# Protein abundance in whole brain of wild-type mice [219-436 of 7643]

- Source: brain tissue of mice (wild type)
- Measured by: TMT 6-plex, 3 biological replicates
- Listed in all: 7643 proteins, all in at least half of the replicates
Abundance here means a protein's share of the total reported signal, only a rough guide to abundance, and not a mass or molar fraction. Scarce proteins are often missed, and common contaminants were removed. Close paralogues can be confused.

| rank | gene name | share (ppm) |
| --- | --- | --- |
| 219 | Dpp6 | 730 |
| 220 | Tubb5 | 730 |
| 221 | Slc4a4 | 720 |
| 222 | Amph | 720 |
| 223 | Cyfip2 | 720 |
| 224 | Tuba4a | 720 |
| 225 | Slc25a11 | 720 |
| 226 | Prkcg | 710 |
| 227 | Calb2 | 700 |
| 228 | Rtn1 | 700 |
| 229 | Aldh1l1 | 700 |
| 230 | Cox5b | 700 |
| 231 | Prdx2 | 700 |
| 232 | Myo18a | 700 |
| 233 | Gls | 690 |
| 234 | Eea1 | 690 |
| 235 | Usp5 | 690 |
| 236 | Slc3a2 | 690 |
| 237 | Ncam2 | 690 |
| 238 | Eef1a1 | 690 |
| 239 | Oxr1 | 690 |
| 240 | Gnb1 | 690 |
| 241 | Add2 | 680 |
| 242 | Atp6v0d1 | 680 |
| 243 | Dclk1 | 680 |
| 244 | Aars | 680 |
| 245 | Cycs | 680 |
| 246 | Rtn3 | 680 |
| 247 | Wdr7 | 670 |
| 248 | Cox5a | 670 |
| 249 | Eif4a1 | 670 |
| 250 | Atp6v1c1 | 660 |
| 251 | Aldh5a1 | 660 |
| 252 | Hsph1 | 660 |
| 253 | Hnrnpd | 660 |
| 254 | Gda | 660 |
| 255 | Eprs | 660 |
| 256 | Uqcrfs1 | 660 |
| 257 | Ppfia3 | 660 |
| 258 | Pebp1 | 660 |
| 259 | Ywhaq | 650 |
| 260 | Bin1 | 650 |
| 261 | Hnrnpa3 | 650 |
| 262 | Hadha | 640 |
| 263 | Vcl | 640 |
| 264 | P4hb | 640 |
| 265 | Ptprz1 | 640 |
| 266 | Uqcrb | 640 |
| 267 | Myo6 | 630 |
| 268 | Gprin1 | 630 |
| 269 | Camkv | 630 |
| 270 | Ap3b2 | 630 |
| 271 | H3-5 | 630 |
| 272 | Tpr | 630 |
| 273 | Arpc2 | 630 |
| 274 | Gm20390 | 630 |
| 275 | Cct3 | 620 |
| 276 | Map4 | 620 |
| 277 | Prdx6 | 620 |
| 278 | Hnrnpk | 620 |
| 279 | Pgm2 | 620 |
| 280 | Myh11 | 620 |
| 281 | Pi4ka | 610 |
| 282 | Ezr | 610 |
| 283 | Prdx5 | 610 |
| 284 | Ogdhl | 610 |
| 285 | Cct5 | 610 |
| 286 | Napg | 610 |
| 287 | Ca2 | 610 |
| 288 | Tln1 | 610 |
| 289 | Ndufa10 | 600 |
| 290 | Slc8a2 | 600 |
| 291 | Stmn1 | 600 |
| 292 | Sirt2 | 600 |
| 293 | Acsbg1 | 590 |
| 294 | Atp6v1h | 590 |
| 295 | Ddx5 | 590 |
| 296 | Clip1 | 590 |
| 297 | Aldh2 | 590 |
| 298 | Usp9x | 590 |
| 299 | Actn4 | 590 |
| 300 | Tcp1 | 580 |
| 301 | Ppp2r1a | 580 |
| 302 | Sfpq | 580 |
| 303 | Ctnna2 | 580 |
| 304 | Dlg4 | 580 |
| 305 | Pitpna | 580 |
| 306 | Actr1b | 580 |
| 307 | Itsn1 | 580 |
| 308 | Coro1c | 570 |
| 309 | Cacna2d1 | 570 |
| 310 | Hnrnpm | 570 |
| 311 | Nbea | 570 |
| 312 | Baiap2 | 570 |
| 313 | Cct7 | 570 |
| 314 | Ubr4 | 560 |
| 315 | Ank1 | 560 |
| 316 | Pvalb | 560 |
| 317 | Ap3d1 | 560 |
| 318 | Rap1gds1 | 560 |
| 319 | Syp | 550 |
| 320 | Kif1a | 550 |
| 321 | Anxa5 | 550 |
| 322 | Slc1a3 | 550 |
| 323 | Cldn11 | 540 |
| 324 | Atp2b3 | 540 |
| 325 | Vps13c | 540 |
| 326 | Psip1 | 540 |
| 327 | Prkca | 540 |
| 328 | Ddx1 | 530 |
| 329 | Rps3 | 530 |
| 330 | Lmnb2 | 530 |
| 331 | Hnrnpc | 530 |
| 332 | Sh3gl1 | 530 |
| 333 | Gstm5 | 530 |
| 334 | Gm20425 | 530 |
| 335 | Afg3l2 | 530 |
| 336 | Cntnap1 | 530 |
| 337 | Rab10 | 530 |
| 338 | Rplp0 | 520 |
| 339 | Atp2b4 | 520 |
| 340 | Rab2a | 520 |
| 341 | Dbn1 | 520 |
| 342 | Vapa | 520 |
| 343 | Actr3 | 520 |
| 344 | Dhx9 | 520 |
| 345 | Clasp2 | 520 |
| 346 | Slc6a11 | 520 |
| 347 | Rab7a | 520 |
| 348 | Sv2b | 520 |
| 349 | H1-0 | 510 |
| 350 | Ehd3 | 510 |
| 351 | Tagln3 | 510 |
| 352 | Cct6a | 510 |
| 353 | Iqsec1 | 510 |
| 354 | Pdcd6ip | 510 |
| 355 | Aak1 | 510 |
| 356 | Sod2 | 510 |
| 357 | Idh1 | 510 |
| 358 | Arhgdia | 500 |
| 359 | Mecp2 | 500 |
| 360 | Nptn | 500 |
| 361 | Rph3a | 500 |
| 362 | Ddb1 | 500 |
| 363 | Prkcb | 500 |
| 364 | Ktn1 | 500 |
| 365 | Snca | 500 |
| 366 | Clip2 | 500 |
| 367 | Ndufa9 | 500 |
| 368 | Ndufs3 | 490 |
| 369 | Dlst | 490 |
| 370 | Trio | 490 |
| 371 | Gstp1 | 490 |
| 372 | Flna | 490 |
| 373 | Camk2d | 490 |
| 374 | Mog | 490 |
| 375 | Shank1 | 490 |
| 376 | Scn2a | 480 |
| 377 | Map2k1 | 480 |
| 378 | Ndufa4 | 480 |
| 379 | Atl1 | 480 |
| 380 | Prkar2a | 480 |
| 381 | Phb2 | 480 |
| 382 | Hnrnph2 | 480 |
| 383 | Rrbp1 | 480 |
| 384 | Pcca | 470 |
| 385 | Ahnak | 470 |
| 386 | Yars | 470 |
| 387 | Ptk2b | 470 |
| 388 | Cend1 | 470 |
| 389 | Atp1b2 | 470 |
| 390 | Lap3 | 470 |
| 391 | Taldo1 | 470 |
| 392 | Dpysl3 | 470 |
| 393 | Pura | 460 |
| 394 | Dync1li1 | 460 |
| 395 | Ctnnb1 | 460 |
| 396 | Ntm | 460 |
| 397 | Pak1 | 460 |
| 398 | Ncdn | 450 |
| 399 | Phb1 | 450 |
| 400 | Cdc42bpb | 450 |
| 401 | Palm | 450 |
| 402 | Mthfd1 | 450 |
| 403 | Akap5 | 450 |
| 404 | Rbmx | 450 |
| 405 | Dnm3 | 450 |
| 406 | Shank2 | 450 |
| 407 | Atp6v1d | 450 |
| 408 | Dctn2 | 450 |
| 409 | Myo1d | 450 |
| 410 | Dpp10 | 450 |
| 411 | Pfn1 | 450 |
| 412 | Numa1 | 450 |
| 413 | Cpne6 | 450 |
| 414 | Msn | 450 |
| 415 | Crym | 450 |
| 416 | Rac1 | 450 |
| 417 | Kif21a | 450 |
| 418 | Dlg3 | 450 |
| 419 | Gnai2 | 450 |
| 420 | Rps3a | 440 |
| 421 | Capzb | 440 |
| 422 | Sv2a | 440 |
| 423 | Pabpc1 | 440 |
| 424 | Cttn | 440 |
| 425 | Idh2 | 440 |
| 426 | Hadhb | 440 |
| 427 | Rab14 | 440 |
| 428 | Mtcl3 | 440 |
| 429 | Hist1h2ab | 440 |
| 430 | Gnaq | 440 |
| 431 | Lta4h | 440 |
| 432 | Lonp1 | 430 |
| 433 | Prpf8 | 430 |
| 434 | Khsrp | 430 |
| 435 | Scrn1 | 430 |
| 436 | Fscn1 | 430 |